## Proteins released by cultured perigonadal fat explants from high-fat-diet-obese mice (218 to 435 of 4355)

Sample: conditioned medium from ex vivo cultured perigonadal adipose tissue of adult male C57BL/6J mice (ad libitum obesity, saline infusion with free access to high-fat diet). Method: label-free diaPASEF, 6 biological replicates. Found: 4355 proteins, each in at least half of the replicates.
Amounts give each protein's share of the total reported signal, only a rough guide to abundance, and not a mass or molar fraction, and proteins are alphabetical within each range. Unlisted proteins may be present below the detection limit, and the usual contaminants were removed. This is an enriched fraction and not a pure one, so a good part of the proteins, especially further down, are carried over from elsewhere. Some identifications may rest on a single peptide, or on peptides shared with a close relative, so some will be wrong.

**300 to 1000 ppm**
- Acaa2
- Acly
- Aco2
- Acot2
- Actn4
- Acyp2
- Adh5
- Agt
- Ak3
- Akap12
- Alad
- Aldh1a1
- Aldh1a7
- Aldh6a1
- Ambp
- Anxa2
- Aoc3
- Apoa2
- Arpc5
- Art3
- Atox1
- Bcat2
- Blvra
- Bpnt1
- Ca1
- Ca5b
- Cand1
- Capn2
- Capns1
- Cast
- Cbr1
- Cd300lg
- Cfb
- Cfl2
- Clec3b
- Clta
- Cltb
- Cltc
- Clu
- Cmbl
- Cndp2
- Col15a1
- Col18a1
- Col1a2
- Col2a1
- Cotl1
- Cp
- Crip1
- Csrp1
- Cst3
- Cstb
- Ctsd
- Ddx46
- Des
- Dld
- Dnpep
- Dpt
- Dpysl2
- Eci1
- Eef1b
- Eef1d
- Eef1g
- Eftud2
- Ehd1
- Ehd3
- Eif2ak2
- Eif4a2
- Eif4ebp1
- Eif5a
- Elob
- Eps15l1
- Erh
- Evpl
- F13a1
- Fbln1
- Fermt2
- Fga
- Fgb
- Fgg
- Fhl1
- Fkbp1a
- Flna
- Fn1
- G6pdx
- Galm
- Gapdh
- Gatd3
- Gbe1
- Gdi1
- Glrx3
- Gpd1l
- Grhpr
- Gsta3
- Gsta4
- Gstp2
- Gstz1
- H1-2
- H2-D1
- Hbb-bh1
- Hbb-y
- Hibch
- Hint2
- Hnrnpc
- Hnrnpd
- Hnrnpk
- Hsd17b4
- Hsp90aa1
- Hspa2
- Hspa4
- Hspa5
- Hspg2
- Igfbp7
- Ighg1
- Igkv12-41
- Igkv6-17
- Impa1
- Ivd
- Lama2
- Lamb2
- Lasp1
- Lipe
- Lmnb2
- Lrrc59
- Lta4h
- Map4
- Marcks
- Mif
- Myl6
- Myl6b
- Ndrg2
- Nedd8
- Nid2
- Nipsnap2
- Nme1
- Npc2
- Orm2
- Ig kappa chain V-V region MOPC 149 (P01636)
- Ig kappa chain V-V regions (P01649)
- Ig kappa chain V-IV region S107B (P01680)
- Ig heavy chain V-III region J606 (P01801)
- Ig lambda-1 chain C region (P01843)
- Ig gamma-3 chain C region (P03987)
- Ig heavy chain V region 6.96 (P18528)
- Pafah1b2
- Palm
- Park7
- Pck1
- Pdia3
- Pepd
- Pgls
- Plg
- Plxna4
- Pnp
- Ppib
- Ppp2r1a
- Prdx2
- Prkacb
- Prkar2b
- Prkd1
- Psat1
- Psma1
- Psma2
- Psma3
- Psma5
- Psmb1
- Psmb2
- Psmb4
- Psmb5
- Psme2
- Ptma
- Ptpa
- Pygl
- Qdpr
- Rab11b
- Rab1a
- Rab7a
- Rac1
- Rack1
- Rad21
- Rbp4
- Retn
- Rida
- Rnh1
- Rpl10a
- Rpl12
- Rplp0
- Rplp2
- Rsu1
- Rtn4
- Serpinf1
- Serpinf2
- Serping1
- Sh3bgrl3
- Snap23
- Snx2
- Sorbs1
- Sparc
- Spart
- Srm
- St13
- Sumo3
- Tagln2
- Thbs1
- Thrsp
- Tpd52l2
- Tpm2
- Tppp3
- Tpt1
- Tubb4b
- Ube2d3
- Ube2l3
- Ufm1
- Ugp2
- Usp14
- Vat1
- Vps29
- Vwa5a
- Ywhah